OCC1 – Overexpressed in colon carcinoma 1 protein in Homo sapiens

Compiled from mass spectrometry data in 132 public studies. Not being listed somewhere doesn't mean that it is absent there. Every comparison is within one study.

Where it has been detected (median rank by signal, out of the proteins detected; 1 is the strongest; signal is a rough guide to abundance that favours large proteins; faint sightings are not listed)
* amniotic fluid cells  rank 510 of 2700 (1 study)
* glioblastoma primary cells  rank 560 of 3200 (1 study)
* dermal fibroblasts  rank 1000 of 5700 (7 studies, 640 to 3800)
* BJ-5ta cells  rank 1100 of 6400 (1 study)
* HMEC-1 cells  rank 890 of 3300 (1 study)
* femoral artery  rank 1200 of 3600 (1 study)
* CD8+ CAR-T cells  rank 1600 of 6400 (1 study)
* SUIT-2 cells  rank 1200 of 2500 (1 study)
* CD8+ T cell clones  rank 1300 of 2800 (1 study)
* skin fibroblasts  rank 1700 of 4100 (6 studies, 1100 to 2100)
* PNT1A cells  rank 1900 of 5300 (1 study)
* CD4+ CAR-T cells  rank 2000 of 5100 (1 study)
* ACHN cells  rank 1600 of 3400 (1 study)
* RPTEC/TERT1 cells  rank 1800 of 4000 (1 study)
* T cells  rank 2100 of 5300 (2 studies, 1900 to 2300)
* SK-HEP-1 cells  rank 1800 of 3600 (1 study)
* HMy2.C1R cells  rank 2600 of 7700 (1 study)
* synovial fibroblasts  rank 1900 of 4100 (2 studies, 1000 to 2800)
* RPE1 cells  rank 1900 of 3800 (2 studies, 1400 to 2300)
* HFF-1 cells  rank 2200 of 5400 (3 studies, 1300 to 2400)
* HMC3 cells  rank 2800 of 8100 (2 studies, 910 to 4700)
* OV231 cells  rank 2700 of 7200 (1 study)
* meibomian gland carcinoma cells  rank 2000 of 3800 (1 study)
* foreskin fibroblasts  rank 2300 of 4900 (2 studies, 1600 to 2900)
* Calu-3 cells  rank 2800 of 7400 (1 study)
* AsPC-1 cells  rank 2800 of 6700 (1 study)
* SK-N-SH cells (Homo sapiens with West Nile virus)  rank 2000 of 3200 (1 study)
* SK-N-SH cells  rank 2100 of 3300 (1 study)
* hTERT RPE-1 cells  rank 3200 of 7800 (2 studies, 2200 to 4300)
* Tig120 fibroblasts  rank 2200 of 3500 (1 study)
* KGN cells  rank 2400 of 4100 (1 study)
* HFF-1 cells (Homo sapiens with Human betaherpesvirus 5)  rank 2600 of 5100 (1 study)
* SKOV3-IP1 cells  rank 3000 of 6300 (1 study)
* trophoblast stem cells  rank 2500 of 4400 (1 study)
* Caki-1 cells  rank 2200 of 3400 (1 study)
* AC16 cells  rank 3000 of 6500 (2 studies, 2000 to 4100)
* PEO1 cells  rank 3100 of 6300 (1 study)
* iPSC-derived microglia  rank 3100 of 6500 (1 study)
* SK-N-SH cells (Homo sapiens with Japanese encephalitis virus)  rank 2200 of 3200 (1 study)
* bone marrow mesenchymal stromal cells  rank 3000 of 5800 (1 study)
* AC16 cells (Homo sapiens with Severe acute respiratory syndrome coronavirus 2)  rank 2600 of 4400 (1 study)
* Calu-3 cells (Homo sapiens with Severe acute respiratory syndrome coronavirus 2)  rank 3400 of 7400 (1 study)
* OCI-AML3 cells  rank 2700 of 4300 (1 study)
* fibroblasts  rank 3600 of 7300 (3 studies, 1800 to 4600)
* BLM cells  rank 3700 of 7700 (1 study)
* PC-3 cells  rank 3400 of 6300 (2 studies, 2800 to 4000)
* Caco-2 cells (Homo sapiens with Severe acute respiratory syndrome coronavirus 2)  rank 3700 of 7400 (1 study)
* Caco-2 cells  rank 3700 of 7400 (1 study)
* HFFF-TERT fibroblasts (Homo sapiens with Vaccinia virus)  rank 3800 of 6900 (2 studies, 2900 to 4700)
* mammary xenograft tumor (Homo sapiens with Mus musculus)  rank 4200 of 8100 (1 study)
* hepatic stellate cells  rank 3800 of 6400 (1 study)
* valve interstitial cells  rank 4100 of 7600 (1 study)
* OVCAR-8 cells  rank 3700 of 6000 (1 study)
* SK-MEL-147 cells  rank 4300 of 8000 (1 study)
* A549 cells  rank 4200 of 7400 (5 studies, 3800 to 5500)
* HFFF-TERT fibroblasts  rank 4000 of 6900 (2 studies, 3300 to 4800)
* 22Rv1 cells  rank 3500 of 5200 (1 study)
* NB4 cells  rank 3800 of 6000 (1 study)
* PANC-1 cells  rank 4300 of 7800 (1 study)
* iPSC-derived cardiomyocytes  rank 3800 of 6000 (1 study)
* GAMG cells  rank 4200 of 7000 (2 studies, 3500 to 4800)
* kidney tubular epithelial cells  rank 4800 of 9200 (1 study)
* SK-N-BE(2) cells  rank 3900 of 6000 (1 study)
* placenta barrier model  rank 4400 of 7200 (1 study)
* fibroblasts (Homo sapiens with Murine respirovirus)  rank 4500 of 7300 (1 study)
* SU.86.86 cells  rank 4700 of 7900 (1 study)
* pancreatic neuroendocrine neoplasm  rank 4400 of 7000 (1 study)
* MDA-MB-231 cells  rank 4300 of 6400 (5 studies, 1500 to 5800)
* HFFF2 cells  rank 4400 of 6700 (1 study)
* OVCAR-3 cells  rank 5000 of 8700 (2 studies, 4100 to 5900)
* cholangiocytes  rank 4800 of 7500 (1 study)
* U-87 MG cells  rank 4800 of 7400 (1 study)
* RC-K8 cells  rank 5100 of 7800 (1 study)
* HEK293 cells  rank 5300 of 8100 (1 study)
* Ewing sarcoma cells  rank 5000 of 7300 (1 study)
* Jurkat cells  rank 5300 of 7900 (2 studies, 4900 to 5600)
* LPS141 cells  rank 5400 of 8200 (1 study)
* HaCaT cells  rank 5500 of 8400 (1 study)
* IMR-90 cells  rank 5600 of 8500 (1 study)

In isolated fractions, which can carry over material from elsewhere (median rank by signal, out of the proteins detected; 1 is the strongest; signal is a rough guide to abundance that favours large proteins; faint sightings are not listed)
* KG-1a cells, SMA-resistant membranes  rank 320 of 2700 (1 study)
* ARPE-19 cells, early endosomes  rank 310 of 2600 (1 study)
* ARPE-19 cells, extracellular vesicles  rank 300 of 1700 (1 study)
* NBL-S cells, plasma membrane  rank 500 of 4800 (1 study)
* Jurkat cells, SMA-resistant membranes  rank 290 of 1500 (1 study)
* SH-SY5Y cells, plasma membrane  rank 520 of 4600 (1 study)
* dermal fibroblasts, extracellular matrix  rank 300 of 1400 (1 study)
* foreskin fibroblasts, nucleus  rank 550 of 4500 (1 study)
* MDA-MB-231 cells, extracellular vesicles  rank 360 of 1800 (1 study)
* urine, extracellular vesicles  rank 410 of 2200 (2 studies, 260 to 550)
* NLF cells, plasma membrane  rank 580 of 4300 (1 study)
* fibroblasts, mitochondria-enriched membranes  rank 560 of 3100 (1 study)
* IMR-5 cells, plasma membrane  rank 680 of 4500 (1 study)
* amniotic fluid, extracellular vesicles  rank 450 of 1900 (1 study)
* neuroblastoma xenograft, plasma membrane  rank 690 of 4300 (1 study)
* AC16 cells, extracellular vesicles  rank 480 of 2000 (1 study)
* iPSC-derived cardiac fibroblast matrix, decellularized extracellular matrix  rank 820 of 5700 (1 study)
* NB-EBC1 cells, plasma membrane  rank 790 of 5000 (1 study)
* MRC-5 cells, membranes  rank 660 of 2800 (1 study)
* myoblasts, membranes  rank 720 of 3000 (1 study)
* Kelly cells, plasma membrane  rank 990 of 3400 (1 study)
* glioblastoma cells, mitochondria-associated membranes  rank 1800 of 7500 (1 study)

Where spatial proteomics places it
* plasma membrane  U2OS cells, MRC-5 cells, fibroblasts, HFFF2 cells, HEK293 cells, A549 cells

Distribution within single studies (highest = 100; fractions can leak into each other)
* kidney cancer cell lines 100, biliary tract cancer cell lines 63, pleura cancer cell lines 49, endometrium cancer cell lines 37, down to soft tissue cancer cell lines 9
* HCC1569 cells 100, HCC70 cells 83, BT-549 cells 56, HCC1937 cells 39, down to SK-BR-3 cells 17
* MDA-MB-157 cells 100, HCC1143 cells 75, SUM149PT cells 65, CAL-51 cells 59, down to HCC1419 cells 16
* MDA-MB-231 cells 100, HCC1937 cells 81, BT-549 cells 80, SUM185PE cells 53, down to MDA-MB-453 cells 21
* foreskin fibroblasts 100, embryoid bodies 8, induced pluripotent stem cells 8
* foreskin fibroblasts 100, embryoid bodies 16, embryonic stem cells 14
* foreskin fibroblasts 100, embryoid bodies 14, embryonic stem cells 11
* KOPN-8 cells 100, Kasumi-10 cells 95, CCRF-CEM cells 82, COG-LL-317 cells 77, down to MN-60 cells 6
* RPE1 cells 100, U2OS cells 17, HCT116 cells 11, HEK293T cells 8
* BLM cells 100, SK-MEL-147 cells 71, Jurkat cells 45, LPS141 cells 40, down to MCF7 cells 14
* AsPC-1 cells 100, SW1990 cells 9, Panc 10.05 cells 3, MIA PaCa-2 cells 2

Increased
* primary B cells isolated from human peripheral blood and cultured | EBV infection (7 days) vs uninfected | 2.2-fold (n=3)
* primary B cells isolated from human peripheral blood and cultured | EBV infection (14 days) vs uninfected | 2.5-fold (n=3)
* primary B cells isolated from human peripheral blood and cultured | EBV infection (28 days) vs uninfected | 3.6-fold (n=3)
* human clear cell renal cell carcinoma (ccRCC) cell line cells | STBD1 siRNA knockdown vs control siRNA | 1.6-fold (n=3)
* human DU145 prostate cancer cells | menadione vs untreated | 1.7-fold (n=4)
* human HCC827 lung adenocarcinoma cells | gefitinib-resistant HCC827/GR vs parental HCC827 | 2-fold (n=3)
* CD34-positive hematopoietic stem cells from mobilized peripheral blood of healthy donors, expanded in vitro | 14 days on 2D polystyrene vs day 0 | 2.1-fold (n=4)
* human HMC3 microglial cells | narciclasine (24 h) vs DMSO | 1.5-fold (n=3)
* H9 human embryonic stem cells differentiating into induced neurons by NGN2 induction | day 1 vs day 0 of neuronal differentiation | 2.5-fold (n=2)
* H9 human embryonic stem cells differentiating into induced neurons by NGN2 induction | day 2 vs day 0 of neuronal differentiation | 2.6-fold (n=2)
* H9 human embryonic stem cells differentiating into induced neurons by NGN2 induction | day 4 vs day 0 of neuronal differentiation | 3.9-fold (n=2)
* H9 human embryonic stem cells differentiating into induced neurons by NGN2 induction | day 6 vs day 0 of neuronal differentiation | 4-fold (n=2); this study has 3 more such comparisons
* human MDA-MB-231 breast cancer cells | PLXNB2 siRNA knockdown vs control siRNA, both as clusters | 1.7-fold (n=3)
* human MDA-MB-231 breast cancer cells | palbociclib (7 days) vs DMSO, in serum-containing medium | 2.2-fold (n=2)
* human MDA-MB-231 breast cancer cells | palbociclib (7 days) vs DMSO, serum-free medium for the last 24 h | 1.9-fold (n=3)
* human SH-SY5Y neuroblastoma cells | FT671 vs DMSO, undifferentiated | 3-fold (n=3)

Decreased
* primary B cells isolated from human peripheral blood and cultured | EBV infection (2 days) vs uninfected | 2.2-fold (n=3)
* human Calu-3 cells | SARS-CoV-2 infection (24 h) vs mock | 1.4-fold (n=3)
* human Calu-3 lung adenocarcinoma cells | ancestral SARS-CoV-2 (7 days) vs not infected | 1.3-fold (n=3)
* human Calu-3 lung adenocarcinoma cells | alpha variant SARS-CoV-2 (7 days) vs not infected | 1.4-fold (n=3)
* colorectal cancer patient-derived organoid cells expanded in culture | interferon gamma (600 ng/ml, 48 h) vs DMSO vehicle control | 2.3-fold (n=3)
* human HAP1 wild-type cells | IFNγ vs untreated | 1.7-fold (n=3)
* human HEK293 cells | BI03058451 (1 µM, 24 h) vs DMSO | 2.3-fold (n=3)
* human HEK293 cells | cycloheximide (100 µg/ml, 24 h) vs DMSO | 2-fold (n=3)
* human HEK293 cells | CC-885 (1 µM, 24 h) vs DMSO | 1.8-fold (n=3)
* human HFF-1 foreskin fibroblasts | HCMV infection (72 h) vs mock, in wild-type cells | 2.1-fold (n=4)
* human HFF-1 foreskin fibroblasts | HCMV infection (48 h) vs mock, in ZAP knockout cells | 1.8-fold (n=4)
* human HFF-1 foreskin fibroblasts | HCMV infection (72 h) vs mock, in ZAP knockout cells | 1.9-fold (n=4)
* human induced pluripotent stem cells 201B7 vs human dermal fibroblasts HDF1388 in culture | iPSC 201B7 vs parental dermal fibroblasts | 34-fold (n=3)
* human KGN granulosa tumor cells | 50 µM forskolin (24 h) vs ethanol solvent control | 2.8-fold (n=3)
* immortalized human KM155C25 skeletal muscle satellite cells | differentiation day 1 (24 h) vs proliferating myoblasts (day -1) | 1.3-fold (n=3)
* immortalized human KM155C25 skeletal muscle satellite cells | differentiation day 2 (48 h) vs proliferating myoblasts (day -1) | 1.6-fold (n=3)
* immortalized human KM155C25 skeletal muscle satellite cells | differentiation day 3 (72 h) vs proliferating myoblasts (day -1) | 1.9-fold (n=3)
* immortalized human KM155C25 skeletal muscle satellite cells | differentiation day 4 (96 h) vs proliferating myoblasts (day -1) | 2.2-fold (n=3)
* IL-2 expanded human MAIT cells isolated from blood and cultured | stimulation (anti-CD3/CD28, IL-12, IL-18, 18 h) vs IL-2 only | 1.5-fold (n=4)
* human SH-SY5Y neuroblastoma cells | differentiated vs undifferentiated, wild type | 3.9-fold (n=3)
* human SW620 colorectal adenocarcinoma cells vs human SW480 colorectal adenocarcinoma cells | SW620 vs SW480 cells | 1.4-fold (n=3)

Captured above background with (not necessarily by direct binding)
* extracellular vesicles from primary human dermal fibroblasts cultured in serum-free medium vs conditioned medium of primary human dermal fibroblasts cultured in serum-free medium | extracellular vesicles vs conditioned medium | quantified only in DF vesicles (n=3)
* anti-AAK1 immunoprecipitates from human hTERT RPE1 cells | anti-AAK1 IP from wild-type vs AAK1 knockout cells | 6.7-fold (n=4)

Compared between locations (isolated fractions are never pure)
* Homo sapiens CD4+ T cells | membrane/organelle fraction vs cytosol, resting cells | 2.9-fold higher (n=3)
* Homo sapiens | cultured fibroblasts vs cultured keratinocytes | 11-fold higher (n=5)
* Homo sapiens | fibroblasts vs iPSCs | 13-fold higher (n=3)
* Homo sapiens | foreskin fibroblasts vs H9 embryonic stem cells | 6.6-fold higher (n=3)
* Homo sapiens | foreskin fibroblasts vs HS980 embryonic stem cells | 8.3-fold higher (n=3)
* Homo sapiens foreskin fibroblasts | nuclear vs cytoplasmic fraction, mock-infected | 26-fold higher (n=3)
* Homo sapiens | immortalized HCMEC/D3 cells vs primary HBMVEC | 2.7-fold higher (n=3)
* Homo sapiens | hepatic stellate cells vs hepatocytes | quantified only in Stellate cells (n=3)

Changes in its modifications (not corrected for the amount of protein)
* S28 phosphorylation (Q8TAD7): human foreskin fibroblast HFF-1 cells | monkeypox virus infection (24 h) vs mock | 1.5-fold lower (n=5)
* S28 phosphorylation (Q8TAD7): human RPE1 epithelial cells | DYRK1B-SFB overexpression (doxycycline, 36 h) vs DYRK1B control line | 1.7-fold higher (n=2)